Homo sapiens Hepatocyte nuclear factor 6 (ONECUT1)

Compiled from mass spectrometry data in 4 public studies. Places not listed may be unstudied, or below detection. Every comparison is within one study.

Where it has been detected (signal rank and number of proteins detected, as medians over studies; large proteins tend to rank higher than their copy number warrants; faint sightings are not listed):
- skin: rank 2000 of 5200 (1 study)
- VL-17A cells: rank 4100 of 6100 (1 study)

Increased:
- day 4 vs day 0 of neuronal differentiation [H9 human embryonic stem cells differentiating into induced neurons by NGN2 induction]: 2.4x (n=2)
- day 6 vs day 0 of neuronal differentiation [H9 human embryonic stem cells differentiating into induced neurons by NGN2 induction]: 4.8x (n=2)
- day 8 vs day 0 of neuronal differentiation [H9 human embryonic stem cells differentiating into induced neurons by NGN2 induction]: 9.4x (n=2)
- day 10 vs day 0 of neuronal differentiation [H9 human embryonic stem cells differentiating into induced neurons by NGN2 induction]: 12x (n=2); this study has 2 more such comparisons
- sotorasib (5 days) vs DMSO [human pancreatic ductal adenocarcinoma cells]: 1.9x (n=3)